BP0900, Probable oxidoreductase, Bordetella pertussis

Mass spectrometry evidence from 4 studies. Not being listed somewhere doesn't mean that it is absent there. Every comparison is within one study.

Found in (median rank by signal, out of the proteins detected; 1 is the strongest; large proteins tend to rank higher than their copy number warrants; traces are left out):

- cultured cells; rank 450 of 1500 (4 studies, 340 to 920)

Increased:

- JN1 rplN 5'-UTR mutant vs wild type [Bordetella pertussis Tohama I bacterial cells grown in Stainer-Scholte medium]: 1.8x (n=3)
- 50 mM MgSO4 modulating conditions vs non-modulating conditions, in wild type [Bordetella pertussis Tohama I cells grown in Stainer-Scholte medium]: 5.5x (n=5)